**asnA (Aspartate--ammonia ligase), Proteus mirabilis [B4F0D5]**

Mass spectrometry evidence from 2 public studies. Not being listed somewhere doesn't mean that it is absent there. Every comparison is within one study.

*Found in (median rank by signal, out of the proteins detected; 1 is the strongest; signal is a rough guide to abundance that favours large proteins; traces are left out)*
cultured cells — no. 45 of 1700 (1 study)
biofilm (Proteus mirabilis with Escherichia coli with Enterococcus faecalis) — no. 940 of 5700 (1 study)
biofilm (Proteus mirabilis with Enterococcus faecalis) — no. 880 of 5000 (1 study)
biofilm (Proteus mirabilis with Escherichia coli) — no. 920 of 5300 (1 study)